## Tetratricopeptide repeat protein 38 (Ttc38), Rattus norvegicus [D4ACL2]

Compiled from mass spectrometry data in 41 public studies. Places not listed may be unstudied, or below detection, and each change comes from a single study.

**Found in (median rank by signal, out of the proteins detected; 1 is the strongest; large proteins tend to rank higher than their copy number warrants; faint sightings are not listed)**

  colon: #740 of 1800 (1 study)
  right ventricle: #1300 of 5300 (1 study)
  left ventricle: #1300 of 5400 (1 study)
  right atrium: #1400 of 5700 (1 study)
  left atrium: #1400 of 5600 (1 study)
  bronchoalveolar lavage fluid: #650 of 1100 (1 study)
  heart: #1300 of 4500 (6 studies, 780 to 1700)
  heart left ventricle: #1100 of 3300 (4 studies, 610 to 1600)
  thymus: #1300 of 3800 (1 study)
  prostate: #1300 of 3900 (1 study)
  kidney: #1900 of 7300 (3 studies, 1300 to 2500)
  skeletal muscle: #1500 of 3400 (1 study)
  liver: #1600 of 3700 (7 studies, 890 to 2000)
  neurointermediate lobe of pituitary: #2300 of 7400 (2 studies, 1900 to 2700)
  lung: #2400 of 7600 (2 studies, 1400 to 3500)
  ovary: #1600 of 2400 (1 study)
  testis: #2400 of 5600 (1 study)
  kidney tubules: #2500 of 5900 (1 study)
  PC12 cells: #2200 of 3900 (1 study)
  Sertoli cells: #2600 of 4400 (1 study)
  trigeminal ganglion: #2800 of 4800 (1 study)
  NR8383 cells: #3300 of 6000 (1 study)
  frontal cortex: #3800 of 6700 (1 study)
  cardiomyocytes: #3500 of 5500 (1 study)
  bone marrow mesenchymal stromal cells: #4100 of 7300 (1 study)
  glomerulus: #4200 of 6200 (1 study)
  INS-1E cells: #5400 of 10000 (1 study)
  hippocampus: #5300 of 8500 (2 studies, 5100 to 5600)

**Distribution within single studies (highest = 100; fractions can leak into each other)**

  kidney 100, lung 76, skeletal muscle 61, testis 37
  fractions of INS-1E cells: cytoplasm 100, whole 31, membranes 4

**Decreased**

  angiotumoroid (tumor cells plus microvascular fragments) vs tumor cell spheroid, in angiotumoroids of primary rat breast tumor cells co-cultured with adipose-derived microvascular fragments in low-attachment culture vs spheroids of primary rat breast tumor cells grown in low-attachment culture: 1.6-fold (n=4)
  bile acid diet (1% w/w, 10 days) vs control diet, in colonic epithelial cells isolated from male Wistar Munich rats: 1.4-fold (n=5)
  Tbx18 transduction vs GFP transduction, in neonatal rat ventricular myocytes in culture: 1.4-fold (n=5)

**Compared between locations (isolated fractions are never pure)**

  cytoplasm vs total lysate, in Rattus norvegicus INS-1E cells: 2.5-fold higher (n=3)
  membrane fraction vs total lysate, in Rattus norvegicus INS-1E cells: 9.4-fold lower (n=3)
  leg muscle vs kidney, in Rattus norvegicus: 1.5-fold lower (n=4)
  testis vs kidney, in Rattus norvegicus: 2.6-fold lower (n=4)